== Small molecules identified across pooled tissues of Bergenia purpurascens ==

Bergenia purpurascens is a perennial herb of the saxifrage family, used in traditional medicine in southwestern China and best known as a source of bergenin and other polyphenols. Extracts from several of its tissues were combined and profiled by liquid chromatography with tandem mass spectrometry to build a reference spectral library, and compounds were named by matching their fragment spectra to libraries.

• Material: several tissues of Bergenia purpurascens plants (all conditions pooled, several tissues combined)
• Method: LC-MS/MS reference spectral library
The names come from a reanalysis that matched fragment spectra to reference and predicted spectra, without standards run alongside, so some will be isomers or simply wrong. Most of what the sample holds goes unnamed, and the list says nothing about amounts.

2-Isopropylmalic acid; 3-O-Feruloylquinic acid; 4-O-Methylgallic acid; Afzelechin; Azelaic acid; Chlorogenic acid; Choline; Dehydroascorbic acid.
Ellagic acid; Gallic acid; Jasmonic acid; Loliolide; Malic acid; Methyl gallate; Pantothenic acid; Phenylalanine.
Quinic acid; Sinapic acid; Syringic acid; Theogallin; Tryptophan.

Much of the list consists of galloyl compounds and their relatives: gallic acid, methyl gallate, 4-O-methylgallic acid, the galloylquinic ester theogallin, and ellagic acid, the dilactone released from ellagitannins. This fits a genus rich in hydrolysable tannins, and 4-O-methylgallic acid is the aromatic part of bergenin, the genus's signature C-glucoside. Hydroxycinnamates such as chlorogenic and 3-O-feruloylquinic acid, the flavan-3-ol afzelechin and the stress hormone jasmonic acid also appear, but each name rests on a library match in a single run.